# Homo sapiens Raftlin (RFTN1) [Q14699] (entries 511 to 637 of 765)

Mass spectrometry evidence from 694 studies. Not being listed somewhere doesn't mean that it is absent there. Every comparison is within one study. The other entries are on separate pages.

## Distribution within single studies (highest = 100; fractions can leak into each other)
* foreskin fibroblasts 100
* iPSC-derived endothelial cells 100, HUVEC 26, induced pluripotent stem cells 4
* fractions of trophectoderm stem cells: extracellular vesicles 100, nanovesicles 4, whole 2
* skull 100, vertebra 65, pelvis 50
* RPE1 cells 100, U2OS cells 68, HCT116 cells 17, HEK293T cells 7
* SNU-387 cells 100, SNU-182 cells 99, HLE cells 55, PH5CH hepatocytes 44, down to HuH-6 cells 9
* LPS141 cells 100, BLM cells 72, SK-MEL-147 cells 64, Jurkat cells 47, down to SK-MEL-2 cells 9
* U2OS cells 100, GAMG cells 82, Jurkat cells 20, MCF7 cells 17, down to LNCaP cells 1
* SNU-182 cells 100, SNU-387 cells 100, HLE cells 55, PH5CH cells 44, down to Huh-6 cells 9
* GIN8 cells membranes 100, GIN28 cells membranes 76, astrocytes membranes 66, GIN31 cells membranes 28
* NOMO-1 cells 100, K562 cells 54, MOLM-16 cells 35
* fractions of MDA-MB-231 cells: small extracellular vesicles 100, motile vesicles 98, blebbisomes 64, large extracellular vesicles 48

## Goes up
* human A549 lung adenocarcinoma cells | bleomycin (60 ug/mL, 72 h) vs DMSO control | 2.5-fold (n=5)
* human A673 Ewing sarcoma cells with doxycycline-inducible EWSR1-FLI1 shRNA | doxycycline-induced EWSR1-FLI1 knockdown vs untreated | 1.7-fold (n=3)
* human ASC/TERT1 adipose-derived mesenchymal stem cells carrying an empty vector | osteogenic induction for 14 days vs growth medium (day 0), mock control cells | 2.8-fold (n=3)
* brain organoids derived from human induced pluripotent stem cells | prototypic OROV BeAn infection vs mock | 2.8-fold (n=3)
* human cerebral organoids derived from stem cells | day 70 vs day 0 of differentiation | 2.1-fold (n=4)
* human cerebral organoids derived from stem cells | day 120 vs day 0 of differentiation | 2.1-fold (n=4)
* primary chronic lymphocytic leukemia B cells from peripheral blood of patients, cultured ex vivo | 7 h after BCR stimulation vs before stimulation | 5-fold (n=6)
* primary chronic lymphocytic leukemia B cells from peripheral blood of patients, cultured ex vivo | 12 h after BCR stimulation vs before stimulation | 9-fold (n=6)
* primary chronic lymphocytic leukemia B cells from peripheral blood of patients, cultured ex vivo | 24 h after BCR stimulation vs before stimulation | 29-fold (n=6)
* primary chronic lymphocytic leukemia B cells from peripheral blood of patients, cultured ex vivo | 48 h after BCR stimulation vs before stimulation | 53-fold (n=6)
* primary chronic lymphocytic leukemia B cells from peripheral blood of patients, cultured ex vivo | 96 h after BCR stimulation vs before stimulation | 41-fold (n=6)
* colorectal carcinoma tissue vs colorectal adenoma tissue | colorectal cancer vs adenoma | 1.6-fold (n=30)
* cultured human cells | STM METTL3 inhibitor vs DMSO | 1.3-fold (n=4)
* embryoid bodies differentiated from human hi12 iPSCs vs human hi12 induced pluripotent stem cells | embryoid bodies vs iPSCs | 1.4-fold (n=3)
* human Hap1 cells | chloroquine vs untreated | 5.1-fold (n=2)
* human HCC827 lung adenocarcinoma cells | gefitinib-resistant HCC827/GR vs parental HCC827 | quantified only in GR resistant (n=3)
* human HEK293T cells | chronic heat stress 39 °C for 4 days vs 37 °C, Hsp90β knockout | 1.7-fold (n=3)
* human embryonic stem cell-derived skeletal muscle myotubes (GENEA016 line) differentiated in culture | testosterone, follistatin and myokine cocktail combined vs untreated | 1.6-fold (n=3)
* human embryonic stem cell-derived skeletal muscle myotubes (GENEA016 line) differentiated in culture | follistatin vs untreated | 1.7-fold (n=3)
* human HL-60 clone 15 cells | sodium butyrate plus IL-5 (5 days) vs undifferentiated | quantified only in Butyrate + IL-5 (n=4)
* human hTERT RPE-1 retinal pigment epithelial cells | ionizing radiation-induced senescence vs proliferating cells | 2.4-fold (n=4)
* human hiPSC-derived Ngn2-induced neurons vs human hiPSCs | Ngn2-induced neurons (18 days) vs hiPSCs | 25-fold (n=2)
* H9 human embryonic stem cells differentiating into induced neurons by NGN2 induction | day 4 vs day 0 of neuronal differentiation | 1.9-fold (n=2)
* H9 human embryonic stem cells differentiating into induced neurons by NGN2 induction | day 6 vs day 0 of neuronal differentiation | 2.9-fold (n=2)
* H9 human embryonic stem cells differentiating into induced neurons by NGN2 induction | day 8 vs day 0 of neuronal differentiation | 3.7-fold (n=2)
* H9 human embryonic stem cells differentiating into induced neurons by NGN2 induction | day 10 vs day 0 of neuronal differentiation | 4.7-fold (n=2); this study has 4 more such comparisons
* laser-microdissected inner epidermis (excluding stratum corneum) of human skin biopsies | lesional vs non-lesional skin of psoriasis patients | 1.7-fold (n=8)
* human iPSC-derived cardiomyocytes | day 60 vs day 5 of maturation, wild type | 4.2-fold (n=3)
* human iPSC-derived cardiomyocytes | day 60 vs day 5 of maturation, cTnC D65A mutant | 5.7-fold (n=3)
* human iPSC-derived endothelial cells vs human induced pluripotent stem cells | iPSC-derived endothelial cells (day 21) vs undifferentiated iPSCs | 25-fold (n=3)
* human induced pluripotent stem cells differentiated into keratinocytes in culture | passage 0 vs day 17 of differentiation | 3.3-fold (n=5)
* macrophages differentiated from human induced pluripotent stem cells | IFNγ plus LPS (48 h) vs untreated | 2.7-fold (n=3)
* macrophages differentiated from human induced pluripotent stem cells | IL-4 (48 h) vs untreated | 2.3-fold (n=3)
* human KOLF2.1J iPSCs differentiated into neurons in culture | day 3 of neuronal differentiation vs undifferentiated iPSCs | 5.7-fold (n=5)
* human KOLF2.1J iPSCs differentiated into neurons in culture | day 7 of neuronal differentiation vs undifferentiated iPSCs | 5.6-fold (n=5)
* human NGN3-inducible iPSC-derived neurons (NGN3m line) differentiated in culture | day 5 vs day 0 of doxycycline-induced NGN3 differentiation | quantified only in Day 5 (n=3)
* human NGN3-inducible iPSC-derived neurons (NGN3m line) differentiated in culture | day 5 vs day 3 of doxycycline-induced NGN3 differentiation | quantified only in Day 5 (n=3)
* human JMSU1 bladder cancer cells | erdafitinib-resistant vs parental | 2.4-fold (n=3)
* human K029A melanoma cells | chronic BRAF-inhibitor resistant vs parental, both DMSO-treated | 1.6-fold (n=3)
* immortalized human KM155C25 skeletal muscle satellite cells | differentiation day 4 (96 h) vs proliferating myoblasts (day -1) | 1.3-fold (n=3)
* formalin-fixed paraffin-embedded liver tissue from patients with hepatocellular carcinoma | lymphocyte-rich hepatocellular carcinoma vs adjacent normal tissue | 2-fold (n=13)
* human LUHMES cells differentiated towards neurons in culture | day 15 of differentiation vs day 0, wild type | quantified only in WT day 15 (n=3)
* membrane proteins from human lung adenocarcinoma cell lines | CL1-5 cell line vs CL1-0 cell line | quantified only in CL1-5 (n=3)
* monocyte-derived myeloid cells from healthy human blood donors vs monocytes from healthy human blood donors | M1 macrophages vs monocytes | 6-fold (n=3)
* monocyte-derived myeloid cells from healthy human blood donors vs monocytes from healthy human blood donors | M2 macrophages vs monocytes | 6-fold (n=3)
* human MCF10A cells | TGF-β1 (10 days) vs untreated | 2.1-fold (n=2)
* mitochondria isolated from human MCF-7 cells | ruxolitinib vs untreated, both in hypoxia (1% O2) | 5.8-fold
* human MCF7 breast cancer cells | STARD7 shRNA knockdown vs control shRNA | 7.4-fold (n=3)
* human MCF-7 breast cancer cells | 3T3-L1A-derived extracellular vesicles (2 µg/ml, 48 h) vs untreated | 1.6-fold (n=9)
* human MCF7 breast cancer cells | long-term estrogen-deprived (LTED) vs parental, both serum-starved and unstimulated | quantified only in LTED 0 min (n=3)
* human MCF7 breast cancer cells | long-term estrogen-deprived (LTED) cells in their own estrogen-free medium vs parental cells in normal medium | quantified only in LTED (n=3)
* human MCF7 breast cancer cells | tamoxifen-resistant (TAMR) cells with 4-hydroxytamoxifen vs parental cells in normal medium | quantified only in TAMR (n=3)
* human MCF7 breast cancer cells | long-term estrogen deprivation vs parental regular medium | 11-fold (n=3)
* human MDA-MB-231 breast cancer cells | palbociclib (7 days) vs DMSO, in serum-containing medium | 2-fold (n=2)
* human MDA-MB-231 breast cancer cells | palbociclib (7 days) vs DMSO, serum-free medium for the last 24 h | 2-fold (n=3)
* serum-free culture medium of human MDA-MB-231 breast cancer cells | palbociclib (7 days) vs DMSO | 2-fold (n=3)
* human MO3.13 oligodendroglial cell line | PMA (96 h) vs untreated | 2.7-fold (n=3)
* human MO3.13 oligodendroglial cell line | PMA vs untreated | 2-fold (n=3)
* in vitro polarized macrophages derived from blood monocytes of healthy donors | M1 polarization (LPS + IFN-gamma) vs M2 polarization (IL-4 + IL-13) | 1.9-fold (n=3)
* human NB1 neuroblastoma cells | ALKAL2 with lorlatinib vs ALKAL2 alone, 24 h | 1.3-fold (n=2)
* pancreatic cells differentiated in vitro from human embryonic stem cell line HUES8 | day 59 duct-like organoids vs day 13 pancreatic progenitors | 2.8-fold (n=3)
* human RD embryonal rhabdomyosarcoma cells | STAU1 knockdown vs control | 2.1-fold (n=3)
* human RD-ES Ewing sarcoma cells with doxycycline-inducible EWSR1-FLI1 shRNA | doxycycline-induced EWSR1-FLI1 knockdown vs untreated | 2-fold (n=3)
* human ReNcell neural stem cells differentiated into neurons | day 3 vs day 0 of neuronal induction, 2D culture | 2.3-fold (n=2)
* human ReNcell neural stem cells differentiated into neurons | day 8 vs day 0 of neuronal induction, 2D culture | 3.9-fold (n=2)
* human ReNcell neural stem cells differentiated into neurons | day 18 vs day 0 of neuronal induction, 2D culture | 3.4-fold (n=2)
* human ReNcell neural stem cells differentiated into neurons | day 3 vs day 0 of neuronal induction, 3D culture | 1.7-fold (n=2); this study has 2 more such comparisons
* human RPE1 cells arrested in G1 with palbociclib | palbociclib 6 days vs 2 days | 1.6-fold (n=3)
* human SEM B-cell acute lymphoblastic leukemia cells carrying an auxin-inducible degron on CTCF | CTCF degradation by IAA (48 h) vs untreated | 1.6-fold (n=3)
* human SH-SY5Y neuroblastoma cells | differentiated vs undifferentiated, wild type | 2.6-fold (n=3)
* human SH-SY5Y neuroblastoma cells | heterozygous USP7 knockout vs wild type, undifferentiated | 1.6-fold (n=3)
* human SH-SY5Y neuroblastoma cells | FT671 vs DMSO, undifferentiated | 3.4-fold (n=3)
* human SH-SY5Y neuroblastoma cells | retinoic acid in 10% FBS for 6 days vs undifferentiated | 4-fold (n=3)
* human SH-SY5Y neuroblastoma cells | retinoic acid in 3% FBS for 6 days vs undifferentiated | 4.2-fold (n=3)
* human SH-SY5Y neuroblastoma cells | retinoic acid then retinoic acid plus TPA in 3% FBS for 6 days vs undifferentiated | 2.2-fold (n=3)
* vastus lateralis skeletal muscle of adult men | long-term endurance training vs untrained, in men | 1.3-fold (n=9)
* in vitro stimulated primary human T cells | chronic vs acute stimulation at day 6 | 4.6-fold (n=3)
* in vitro stimulated primary human T cells | chronic vs acute stimulation at day 8 | 5.5-fold (n=3)
* PMA-differentiated human THP-1 macrophages | LPS + IFNγ (48 h) vs PBS control | 15-fold (n=4)
* PMA-differentiated human THP-1 macrophages | M2-like polarization (IL-4 + IL-13) vs M0 macrophages | 3-fold (n=3)
* chromatin fraction of human U2OS cells | H2O2 (60 min) vs untreated | 2.5-fold (n=4)
* human U-2 OS osteosarcoma cells | IFN-γ (24 h) vs untreated control at 24 h | 2.3-fold (n=3)
* human UM-Chor1 chordoma cells expressing Cas9 | TBXT-inhibiting DARPin D4 vs control DARPin E3_5, both with non-targeting sgRNA | 3.8-fold (n=3)
* human UM-Chor1 chordoma cells expressing Cas9 | TBXT-inhibiting DARPin D4 vs control DARPin E3_5, both with IGFBP3 knockout | 2.1-fold (n=3)
* human WI-38 fibroblast cells | aging vs control | 1.8-fold

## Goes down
* human A431 epidermoid carcinoma cells | gefitinib (48 h) vs untreated, both with control siRNA | 2.2-fold (n=3)
* human A549 lung adenocarcinoma cells | dexamethasone (1 µM, 48 h) vs untreated | 3.6-fold (n=4)
* human A549-ACE2 cells | tubercidin vs DMSO, SARS-CoV infected | quantified only in SARS-CoV DMSO (n=4)
* adrenal gland tissue from children | adrenocortical tumour vs normal adrenal tissue | 3-fold (n=32)
* primary human brain astrocytes cultured from healthy cortical tissue | SARS-CoV-2 infection vs mock | 1.3-fold (n=3)
* primary human brain astrocytes cultured from healthy cortical tissue | HIV-1 and SARS-CoV-2 co-infection vs mock | 1.3-fold (n=3)
* chronically stimulated human primary CD8+ T cells expanded in culture | TWS119 (7 µmol/L) vs DMSO | 1.9-fold (n=3)
* normal human dermal fibroblasts cultured in vitro | conversion into adipocyte-like cells vs non-converted fibroblasts | 2.3-fold (n=6)
* human neocortex-derived neuroepithelial stem cell cultures | 30 days of differentiation vs undifferentiated stem cells | 2.1-fold (n=3)
* human neocortex-derived neuroepithelial stem cell cultures | 60 days of differentiation vs undifferentiated stem cells | 1.9-fold (n=3)
* human neocortex-derived neuroepithelial stem cell cultures | 90 days of differentiation vs undifferentiated stem cells | 1.7-fold (n=3)
* frontal cortex tissue homogenates from human donors | cerebral amyloid angiopathy vs non-demented controls (Braak 0-3) | 1.5-fold (n=5)
* human Flp-In T-REx HEK293 cells inducibly expressing V5-FLAG-tagged GCase or empty vector | E326K GCase overexpression vs empty vector | 1.4-fold (n=2)
* human Flp-In T-REx HEK293 cells inducibly expressing V5-FLAG-tagged GCase or empty vector | L444P GCase overexpression vs empty vector | 2-fold (n=2)
* human HEK293 cells | COX6B1 knockout vs wild type | 2-fold (n=3)
* human HEK293 cells | ATP5F1B knockout vs wild type | 1.6-fold (n=3)
* human HEK293 cells | SDHA knockout vs control | 2-fold (n=3)
* extracellular vesicles from human HEK-293T cells | TSPAN3 overexpression vs CD63 overexpression | 1.5-fold (n=3)
* human HEK293T cells | TIMMDC1 knockout vs wild type | 1.6-fold (n=3)
* human HFF-1 foreskin fibroblasts | HCMV infection (48 h) vs mock, in wild-type cells | 1.6-fold (n=4)
* human HFF-1 foreskin fibroblasts | HCMV infection (72 h) vs mock, in wild-type cells | 2-fold (n=4)
* human HFF-1 foreskin fibroblasts | HCMV infection (48 h) vs mock, in ZAP knockout cells | 1.5-fold (n=4)
* human HFF-1 foreskin fibroblasts | HCMV infection (72 h) vs mock, in ZAP knockout cells | 1.8-fold (n=4)
* human HFF-1 foreskin fibroblast cells | monkeypox virus infection (24 h) vs mock infection (24 h) | 2.1-fold (n=5)
* human HFFF-TERT fibroblasts, cell-surface glycoprotein enrichment | vaccinia virus infection (18 h) vs mock | 1.6-fold (n=2)
* human induced pluripotent stem cells 201B7 vs human dermal fibroblasts HDF1388 in culture | iPSC 201B7 vs parental dermal fibroblasts | 55-fold (n=3)
* small extracellular vesicles from the supernatant of human iPSC-derived astrocytes | JC polyomavirus infection (day 14) vs mock infection | 2.3-fold (n=4)
* small extracellular vesicles from the supernatant of human iPSC-derived astrocytes | JC polyomavirus infection (day 21) vs mock infection | 3.2-fold (n=4)
* small extracellular vesicles from the supernatant of human iPSC-derived astrocytes | JC polyomavirus infection (day 28) vs mock infection | 3.5-fold (n=4)
* kidney organoids differentiated from human induced pluripotent stem cells | day 34 vs day 22 of differentiation | 1.6-fold (n=3)